# Streptomyces coelicolor SCO2362 (Phosphoribosyltransferase)

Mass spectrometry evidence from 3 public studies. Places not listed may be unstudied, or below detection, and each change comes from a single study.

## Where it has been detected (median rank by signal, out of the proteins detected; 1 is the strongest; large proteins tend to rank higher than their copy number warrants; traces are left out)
cultured cells	#890 of 1800 (2 studies, 470 to 1300)

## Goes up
41 h vs 29 h after inoculation (after vs before phosphate depletion) [mycelium of Streptomyces coelicolor M145 from batch fermentations]: quantified only in M145 41 h (n=3)
65 h vs 33 h after inoculation (after vs before phosphate depletion) [mycelium of Streptomyces coelicolor M1152 from batch fermentations]: 1.8-fold (n=3)
strain 2H1A vs wild type [Streptomyces coelicolor colonies grown on SFM agar]: 1.5-fold (n=3)
strain 8H1B vs wild type [Streptomyces coelicolor colonies grown on SFM agar]: 1.8-fold (n=3)
strain 9H1B vs wild type [Streptomyces coelicolor colonies grown on SFM agar]: 1.9-fold (n=3)